Protein NDRG2 (NDRG2), Macaca fascicularis

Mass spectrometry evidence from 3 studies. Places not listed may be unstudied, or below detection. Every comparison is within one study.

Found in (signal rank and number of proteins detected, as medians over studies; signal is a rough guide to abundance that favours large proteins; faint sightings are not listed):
• spinal cord  no. 380 of 5200 (1 study)
• cerebral cortex  no. 620 of 5300 (1 study)
• liver  no. 780 of 4300 (1 study)

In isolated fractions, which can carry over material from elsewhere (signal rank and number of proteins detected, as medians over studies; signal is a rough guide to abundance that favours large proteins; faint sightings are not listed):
• cerebral cortex, synaptosomes  no. 190 of 7900 (1 study)